## Hsf2bp Heat shock factor 2-binding protein in Mus musculus [Q9D4G2]

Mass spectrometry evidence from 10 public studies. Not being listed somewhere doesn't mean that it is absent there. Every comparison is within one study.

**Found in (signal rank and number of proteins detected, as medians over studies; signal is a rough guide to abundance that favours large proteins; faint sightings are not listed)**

late 1-cell embryo	no. 2700 of 5200 (2 studies, 2300 to 3100)
MII oocytes	no. 2800 of 5200 (2 studies, 2700 to 2900)
late 2-cell embryo	no. 2900 of 5200 (2 studies, 2500 to 3200)
embryonic stem cells	no. 3300 of 5300 (4 studies, 2300 to 4300)
round spermatids	no. 3900 of 7000 (1 study)
spermatocytes	no. 4600 of 7000 (1 study)

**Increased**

mouse embryonic stem cells (E14TG2a) differentiated towards epiblast-like cells; 24 h of epiblast-like cell induction vs untreated: 1.7× (n=4)
sorted male germ cells from mouse testis; zygotene vs leptotene spermatocytes: 5.2× (n=3)

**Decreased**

mouse E14Tg2a embryonic stem cells; serum/LIF steady state vs 2iL ground state: quantified only in 2iL ground state (n=3)
mouse E14Tg2a embryonic stem cells; epiblast-like stem cells (72 h) vs 2iL ground state: quantified only in 2iL ground state (n=3)
mouse E14Tg2a embryonic stem cells; 2iL to serum/LIF for 1 day vs 2iL: quantified only in 2iL ground state (n=3)
mouse E14Tg2a embryonic stem cells; 2iL to serum/LIF for 7 days vs 2iL: quantified only in 2iL ground state (n=3)
oocyte-like cells (mini-oocytes) induced in culture from mouse embryonic stem cells vs fully grown oocytes collected from ovaries of mice; 4F mini-oocytes (day 21) vs in vivo fully grown oocytes: 1.7× (n=3)
oocyte-like cells (mini-oocytes) induced in culture from mouse embryonic stem cells vs fully grown oocytes collected from ovaries of mice; 8F mini-oocytes (day 21) vs in vivo fully grown oocytes: 2.3× (n=3)
testes of postnatal day 14 mice; Stra8-Cre Rnu11 (U11 snRNA) knockout vs control: 2× (n=3)